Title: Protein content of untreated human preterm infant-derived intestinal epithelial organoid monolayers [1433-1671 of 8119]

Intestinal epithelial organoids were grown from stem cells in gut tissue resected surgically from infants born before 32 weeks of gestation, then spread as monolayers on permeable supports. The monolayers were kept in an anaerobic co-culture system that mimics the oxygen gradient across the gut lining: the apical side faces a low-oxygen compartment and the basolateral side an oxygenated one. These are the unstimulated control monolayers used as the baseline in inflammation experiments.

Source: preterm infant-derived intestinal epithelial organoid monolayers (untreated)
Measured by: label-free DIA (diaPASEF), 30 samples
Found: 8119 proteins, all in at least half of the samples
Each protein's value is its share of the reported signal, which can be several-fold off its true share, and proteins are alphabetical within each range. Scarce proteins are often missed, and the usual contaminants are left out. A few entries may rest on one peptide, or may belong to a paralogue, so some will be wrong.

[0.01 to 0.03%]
AARS1 (Alanine--tRNA ligase, cytoplasmic) [P49588]; ABCG2 (Broad substrate specificity ATP-binding cassette transporter ABCG2) [Q9UNQ0]; ABHD10 (Palmitoyl-protein thioesterase ABHD10, mitochondrial) [Q9NUJ1]; ABHD14B (Putative protein-lysine deacylase ABHD14B) [Q96IU4]; ACBD3 (Golgi resident protein GCP60) [Q9H3P7]; ACIN1 (Apoptotic chromatin condensation inducer in the nucleus) [Q9UKV3]; ACOT1 (Acyl-coenzyme A thioesterase 1) [Q86TX2]; ACSS1 (Acetyl-coenzyme A synthetase 2-like, mitochondrial) [Q9NUB1]; ADH5 (Alcohol dehydrogenase class-3) [P11766]; AFDN (Afadin) [P55196].
AGL (Glycogen debranching enzyme) [P35573]; AGPAT1 (1-acyl-sn-glycerol-3-phosphate acyltransferase alpha) [Q99943]; AK1 (Adenylate kinase isoenzyme 1) [P00568]; ALG5 (Dolichyl-phosphate beta-glucosyltransferase) [Q9Y673]; ANKRD22 (Ankyrin repeat domain-containing protein 22) [Q5VYY1]; ANKS4B (Ankyrin repeat and SAM domain-containing protein 4B) [Q8N8V4]; ANXA7 (Annexin A7) [P20073]; AP3D1 (AP-3 complex subunit delta-1) [O14617]; ARFIP1 (Arfaptin-1) [P53367]; ARL6IP1 (ADP-ribosylation factor-like protein 6-interacting protein 1) [Q15041].
ARPC1A (Actin-related protein 2/3 complex subunit 1A) [Q92747]; ARPC5L (Actin-related protein 2/3 complex subunit 5-like protein) [Q9BPX5]; ASB15 (Ankyrin repeat and SOCS box protein 15) [Q8WXK1]; ATAD2B (ATPase family AAA domain-containing protein 2B) [Q9ULI0]; ATP5F1E/ATP5F1EP2 (ATP synthase F(1) complex subunit epsilon, mitochondrial) [P56381]; ATP6V1E1 (V-type proton ATPase subunit E 1) [P36543]; BAIAP2L1 (BAR/IMD domain-containing adapter protein 2-like 1) [Q9UHR4]; BCKDHA (2-oxoisovalerate dehydrogenase subunit alpha, mitochondrial) [P12694]; BCL2L2 (Bcl-2-like protein 2) [Q92843]; BCLAF1 (Bcl-2-associated transcription factor 1) [Q9NYF8].
BROX (BRO1 domain-containing protein BROX) [Q5VW32]; BTF3 (Transcription factor BTF3) [P20290]; BUB3 (Mitotic checkpoint protein BUB3) [O43684]; CACYBP (Calcyclin-binding protein) [Q9HB71]; CBX3 (Chromobox protein homolog 3) [Q13185]; CCAR2 (Cell cycle and apoptosis regulator protein 2) [Q8N163]; CDA (Cytidine deaminase) [P32320]; CDC42SE2 (CDC42 small effector protein 2) [Q9NRR3]; CDCP1 (CUB domain-containing protein 1) [Q9H5V8]; CENPV (Centromere protein V) [Q7Z7K6].
CERS2 (Ceramide synthase 2) [Q96G23]; CHD2 (Chromodomain-helicase-DNA-binding protein 2) [O14647]; CHID1 (Chitinase domain-containing protein 1) [Q9BWS9]; CHMP2A (Charged multivesicular body protein 2a) [O43633]; CHMP2B (Charged multivesicular body protein 2b) [Q9UQN3]; CHMP5 (Charged multivesicular body protein 5) [Q9NZZ3]; CLRN3 (Clarin-3) [Q8NCR9]; CMBL (Carboxymethylenebutenolidase homolog) [Q96DG6]; COA3 (Cytochrome c oxidase assembly factor 3 homolog, mitochondrial) [Q9Y2R0]; COX20 (Cytochrome c oxidase assembly protein COX20, mitochondrial) [Q5RI15].
CPS1 (Carbamoyl-phosphate synthase [ammonia], mitochondrial) [P31327]; CRAT (Carnitine O-acetyltransferase) [P43155]; CSE1L (Exportin-2) [P55060]; CSNK2B (Casein kinase II subunit beta) [P67870]; CTBP2 (C-terminal-binding protein 2) [P56545]; CTSH (Pro-cathepsin H) [P09668]; CUL3 (Cullin-3) [Q13618]; CXADR (Coxsackievirus and adenovirus receptor) [P78310]; CYP27A1 (Sterol 26-hydroxylase, mitochondrial) [Q02318]; DARS2 (Aspartate--tRNA ligase, mitochondrial) [Q6PI48].
DCTN1 (Dynactin subunit 1) [Q14203]; DDB1 (DNA damage-binding protein 1) [Q16531]; DDX1 (ATP-dependent RNA helicase DDX1) [Q92499]; DDX6 (Probable ATP-dependent RNA helicase DDX6) [P26196]; DECR2 (Peroxisomal 2,4-dienoyl-CoA reductase [(3E)-enoyl-CoA-producing]) [Q9NUI1]; DERL1 (Derlin-1) [Q9BUN8]; DHRS4 (Dehydrogenase/reductase SDR family member 4) [Q9BTZ2]; DKC1 (H/ACA ribonucleoprotein complex subunit DKC1) [O60832]; DYNC1I2 (Cytoplasmic dynein 1 intermediate chain 2) [Q13409]; EFNB1 (Ephrin-B1) [P98172].
EHHADH (Peroxisomal bifunctional enzyme) [Q08426]; EIF3I (Eukaryotic translation initiation factor 3 subunit I) [Q13347]; EIF3M (Eukaryotic translation initiation factor 3 subunit M) [Q7L2H7]; EIF4B (Eukaryotic translation initiation factor 4B) [P23588]; ELOB (Elongin-B) [Q15370]; EML2 (Echinoderm microtubule-associated protein-like 2) [O95834]; ENTPD5 (Nucleoside diphosphate phosphatase ENTPD5) [O75356]; EPB41L5 (Band 4.1-like protein 5) [Q9HCM4]; EPN1 (Epsin-1) [Q9Y6I3]; ESYT2 (Extended synaptotagmin-2) [A0FGR8].
FAF2 (FAS-associated factor 2) [Q96CS3]; FHL2 (Four and a half LIM domains protein 2) [Q14192]; FKBP4 (Peptidyl-prolyl cis-trans isomerase FKBP4) [Q02790]; FKBP9 (Peptidyl-prolyl cis-trans isomerase FKBP9) [O95302]; FSCN1 (Fascin) [Q16658]; FUBP3 (Far upstream element-binding protein 3) [Q96I24]; G3BP1 (Ras GTPase-activating protein-binding protein 1) [Q13283]; G3BP2 (Ras GTPase-activating protein-binding protein 2) [Q9UN86]; GAA (Lysosomal alpha-glucosidase) [P10253]; GALE (UDP-glucose 4-epimerase) [Q14376].
GAR1 (H/ACA ribonucleoprotein complex subunit 1) [Q9NY12]; GARS1 (Glycine--tRNA ligase) [P41250]; GATM (Glycine amidinotransferase, mitochondrial) [P50440]; GBP1 (Guanylate-binding protein 1) [P32455]; GCNT3 (Beta-1,3-galactosyl-O-glycosyl-glycoprotein beta-1,6-N-acetylglucosaminyltransferase 3) [O95395]; GCSH (Glycine cleavage system H protein, mitochondrial) [P23434]; GDI1 (Rab GDP dissociation inhibitor alpha) [P31150]; GET3 (ATPase GET3) [O43681]; GNS (N-acetylglucosamine-6-sulfatase) [P15586]; GPX2 (Glutathione peroxidase 2) [P18283].
GPX4 (Phospholipid hydroperoxide glutathione peroxidase GPX4) [P36969]; GRHPR (Glyoxylate reductase/hydroxypyruvate reductase) [Q9UBQ7]; GRIPAP1 (GRIP1-associated protein 1) [Q4V328]; GUCY2C (Guanylyl cyclase C) [P25092]; GULP1 (PTB domain-containing engulfment adapter protein 1) [Q9UBP9]; H1-10 (Histone H1.10) [Q92522]; HINT2 (Adenosine 5'-monophosphoramidase HINT2) [Q9BX68]; HSD17B8 ((3R)-3-hydroxyacyl-CoA dehydrogenase) [Q92506]; IDH3G (Isocitrate dehydrogenase [NAD] subunit gamma, mitochondrial) [P51553]; INS (Insulin) [P01308].
ISOC2 (Isochorismatase domain-containing protein 2) [Q96AB3]; KARS1 (Lysine--tRNA ligase) [Q15046]; KIRREL1 (Kin of IRRE-like protein 1) [Q96J84]; KTN1 (Kinectin) [Q86UP2]; LAMTOR3 (Ragulator complex protein LAMTOR3) [Q9UHA4]; LARS1 (Leucine--tRNA ligase, cytoplasmic) [Q9P2J5]; LNPK (Endoplasmic reticulum junction formation protein lunapark) [Q9C0E8]; LPCAT3 (Lysophospholipid acyltransferase 5) [Q6P1A2]; LPGAT1 (Acyl-CoA:lysophosphatidylglycerol acyltransferase 1) [Q92604]; LYPLA2 (Acyl-protein thioesterase 2) [O95372].
MAPK1 (Mitogen-activated protein kinase 1) [P28482]; MAPK13 (Mitogen-activated protein kinase 13) [O15264]; MCTS1 (Malignant T-cell-amplified sequence 1) [Q9ULC4]; MGLL (Monoglyceride lipase) [Q99685]; MRPL10 (Large ribosomal subunit protein uL10m) [Q7Z7H8]; MRPL17 (Large ribosomal subunit protein bL17m) [Q9NRX2]; MRPL43 (Large ribosomal subunit protein mL43) [Q8N983]; MT-CO1 (Cytochrome c oxidase subunit 1) [P00395]; MT-ND2 (NADH-ubiquinone oxidoreductase chain 2) [P03891]; MTMR9 (Myotubularin-related protein 9) [Q96QG7].
MUC17 (Mucin-17) [Q685J3]; MUC3A (Mucin-3A) [Q02505]; MYO5B (Unconventional myosin-Vb) [Q9ULV0]; NANS (N-acetylneuraminate-9-phosphate synthase) [Q9NR45]; NAP1L1 (Nucleosome assembly protein 1-like 1) [P55209]; NAP1L4 (Nucleosome assembly protein 1-like 4) [Q99733]; NCBP2 (Nuclear cap-binding protein subunit 2) [P52298]; NCBP3 (Nuclear cap-binding protein subunit 3) [Q53F19]; NCOR1 (Nuclear receptor corepressor 1) [O75376]; NDUFA5 (NADH dehydrogenase [ubiquinone] 1 alpha subcomplex subunit 5) [Q16718].
NDUFB3 (NADH dehydrogenase [ubiquinone] 1 beta subcomplex subunit 3) [O43676]; NDUFB7 (NADH dehydrogenase [ubiquinone] 1 beta subcomplex subunit 7) [P17568]; NFX1 (Transcriptional repressor NF-X1) [Q12986]; NHLRC2 (NHL repeat-containing protein 2) [Q8NBF2]; NHSL3 (NHS-like protein 3) [Q9P206]; NOL4L (Nucleolar protein 4-like) [Q96MY1]; NOP58 (Nucleolar protein 58) [Q9Y2X3]; NRAS (GTPase NRas) [P01111]; NUCB2 (Nucleobindin-2) [P80303]; OCLN (Occludin) [Q16625].
OLA1 (Obg-like ATPase 1) [Q9NTK5]; PAFAH1B2 (Platelet-activating factor acetylhydrolase IB subunit alpha2) [P68402]; PAK1 (Serine/threonine-protein kinase PAK 1) [Q13153]; PAK2 (Serine/threonine-protein kinase PAK 2) [Q13177]; PAPSS2 (Bifunctional 3'-phosphoadenosine 5'-phosphosulfate synthase 2) [O95340]; PBDC1 (Protein PBDC1) [Q9BVG4]; PDHX (Pyruvate dehydrogenase protein X component, mitochondrial) [O00330]; PDK1 ([Pyruvate dehydrogenase (acetyl-transferring)] kinase isozyme 1, mitochondrial) [Q15118]; PDLIM4 (PDZ and LIM domain protein 4) [P50479]; PEPD (Xaa-Pro dipeptidase) [P12955].
PFN2 (Profilin-2) [P35080]; PGAM5 (Serine/threonine-protein phosphatase PGAM5, mitochondrial) [Q96HS1]; PGLS (6-phosphogluconolactonase) [O95336]; PGM3 (Phosphoacetylglucosamine mutase) [O95394]; PITPNB (Phosphatidylinositol transfer protein beta isoform) [P48739]; PLLP (Plasmolipin) [Q9Y342]; PNPLA6 (Patatin-like phospholipase domain-containing protein 6) [Q8IY17]; PPCS (Phosphopantothenate--cysteine ligase) [Q9HAB8]; PPP1R7 (Protein phosphatase 1 regulatory subunit 7) [Q15435]; PPP2R2A (Serine/threonine-protein phosphatase 2A 55 kDa regulatory subunit B alpha isoform) [P63151].
PRKAR1A (cAMP-dependent protein kinase type I-alpha regulatory subunit) [P10644]; PRKAR2A (cAMP-dependent protein kinase type II-alpha regulatory subunit) [P13861]; PRMT1 (Protein arginine N-methyltransferase 1) [Q99873]; PRR15 (Proline-rich protein 15) [Q8IV56]; PSAP (Prosaposin) [P07602]; PSMB8 (Proteasome subunit beta type-8) [P28062]; PSMD12 (26S proteasome non-ATPase regulatory subunit 12) [O00232]; PSPC1 (Paraspeckle component 1) [Q8WXF1]; PTBP3 (Polypyrimidine tract-binding protein 3) [O95758]; PTTG1IP (Pituitary tumor-transforming gene 1 protein-interacting protein) [P53801].
PYCARD (Apoptosis-associated speck-like protein containing a CARD) [Q9ULZ3]; RBM39 (RNA-binding protein 39) [Q14498]; RBP2 (Retinol-binding protein 2) [P50120]; RFX3 (Transcription factor RFX3) [P48380]; RHOT2 (Mitochondrial Rho GTPase 2) [Q8IXI1]; RMDN1 (Regulator of microtubule dynamics protein 1) [Q96DB5]; RNPS1 (RNA-binding protein with serine-rich domain 1) [Q15287]; RPS15 (Small ribosomal subunit protein uS19) [P62841]; RUVBL2 (RuvB-like 2) [Q9Y230]; SCFD1 (Sec1 family domain-containing protein 1) [Q8WVM8].
SCO1 (Protein SCO1 homolog, mitochondrial) [O75880]; SDCBP2 (Syntenin-2) [Q9H190]; SEC24D (Protein transport protein Sec24D) [O94855]; SEC62 (Translocation protein SEC62) [Q99442]; SEL1L (Protein sel-1 homolog 1) [Q9UBV2]; SEPTIN11 (Septin-11) [Q9NVA2]; SF3A3 (Splicing factor 3A subunit 3) [Q12874]; SLC25A20 (Mitochondrial carnitine/acylcarnitine carrier protein) [O43772]; SLC25A22 (Mitochondrial glutamate carrier 1) [Q9H936]; SLC30A1 (Proton-coupled zinc antiporter SLC30A1) [Q9Y6M5].
SLC37A4 (Glucose-6-phosphate exchanger SLC37A4) [O43826]; SLC7A5 (Large neutral amino acids transporter small subunit 1) [Q01650]; SMIM22 (Small integral membrane protein 22) [K7EJ46]; SNAP23 (Synaptosomal-associated protein 23) [O00161]; SNRNP200 (U5 small nuclear ribonucleoprotein 200 kDa helicase) [O75643]; SNRPA1 (U2 small nuclear ribonucleoprotein A') [P09661]; SNRPC (U1 small nuclear ribonucleoprotein C) [P09234]; SNX4 (Sorting nexin-4) [O95219]; SNX6 (Sorting nexin-6) [Q9UNH7]; SPINT2 (Kunitz-type protease inhibitor 2) [O43291].
SRP9 (Signal recognition particle 9 kDa protein) [P49458]; SRPK1 (SRSF protein kinase 1) [Q96SB4]; STRAP (Serine-threonine kinase receptor-associated protein) [Q9Y3F4]; STXBP2 (Syntaxin-binding protein 2) [Q15833]; SUMO1 (Small ubiquitin-related modifier 1) [P63165]; SYAP1 (Synapse-associated protein 1) [Q96A49]; TBXAS1 (Thromboxane-A synthase) [P24557]; TCIRG1 (V-type proton ATPase 116 kDa subunit a 3) [Q13488]; TDP2 (Tyrosyl-DNA phosphodiesterase 2) [O95551]; TES (Testin) [Q9UGI8].
TJP1 (Tight junction protein 1) [Q07157]; TJP3 (Tight junction protein ZO-3) [O95049]; TMC4 (Voltage-gated chloride channel TMC4) [Q7Z404]; TMEM123 (Porimin) [Q8N131]; TOLLIP (Toll-interacting protein) [Q9H0E2]; TOMM20 (Mitochondrial import receptor subunit TOM20 homolog) [Q15388]; TUBB2A (Tubulin beta-2A chain) [Q13885]; TWF2 (Twinfilin-2) [Q6IBS0]; U2AF1 (Splicing factor U2AF 35 kDa subunit) [Q01081]; USP14 (Ubiquitin carboxyl-terminal hydrolase 14) [P54578].
USP33 (Ubiquitin carboxyl-terminal hydrolase 33) [Q8TEY7]; VKORC1L1 (Vitamin K epoxide reductase complex subunit 1-like protein 1) [Q8N0U8]; VNN1 (Pantetheinase) [O95497]; WASF2 (Actin-binding protein WASF2) [Q9Y6W5]; WASHC5 (WASH complex subunit 5) [Q12768]; XRN1 (5'-3' exoribonuclease 1) [Q8IZH2]; YARS1 (Tyrosine--tRNA ligase, cytoplasmic) [P54577]; ZNF207 (BUB3-interacting and GLEBS motif-containing protein ZNF207) [O43670]; ZPR1 (Zinc finger protein ZPR1) [O75312].